# COL15A1 – Collagen type XV alpha 1 chain, Bos taurus

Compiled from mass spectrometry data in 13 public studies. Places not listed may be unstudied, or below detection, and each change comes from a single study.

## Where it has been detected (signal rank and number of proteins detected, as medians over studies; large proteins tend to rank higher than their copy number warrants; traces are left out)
longissimus thoracis muscle	no. 300 of 600 (1 study)
skeletal muscle	no. 500 of 940 (1 study)
rumen epithelium	no. 980 of 3000 (1 study)
testis	no. 1600 of 4400 (1 study)
myoblasts	no. 1800 of 4800 (1 study)
anterior pituitary	no. 1800 of 3800 (1 study)
submandibular gland	no. 1800 of 3100 (1 study)
kidney	no. 2500 of 5200 (1 study)
arcuate nucleus	no. 2300 of 4300 (1 study)

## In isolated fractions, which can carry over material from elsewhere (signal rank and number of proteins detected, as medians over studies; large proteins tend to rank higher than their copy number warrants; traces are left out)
oviduct, decellularized extracellular matrix	no. 72 of 2500 (1 study)
endometrium, decellularized extracellular matrix	no. 110 of 1900 (1 study)
ovarian cortex, decellularized extracellular matrix	no. 140 of 1900 (1 study)
ovarian medulla, decellularized extracellular matrix	no. 170 of 2200 (1 study)
articular cartilage, culture medium	no. 110 of 470 (1 study)
uterine fluid, extracellular vesicles	no. 380 of 2100 (1 study)
heart, mitochondria	no. 900 of 3500 (1 study)

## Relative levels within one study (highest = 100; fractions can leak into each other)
oviduct decellularized extracellular matrix 100, endometrium decellularized extracellular matrix 46, ovarian cortex decellularized extracellular matrix 39, ovarian medulla decellularized extracellular matrix 34

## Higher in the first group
injury plus cytokines vs untreated — culture medium of knee articular cartilage explants from 1-2-week-old calves — 1.5× (n=3)

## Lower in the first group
dexamethasone vs untreated — culture medium of knee articular cartilage explants from 1-2-week-old calves — 1.9× (n=3)

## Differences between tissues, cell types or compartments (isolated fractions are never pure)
endometrium vs oviduct — Bos taurus decellularized extracellular matrix — 2.1× lower (n=10)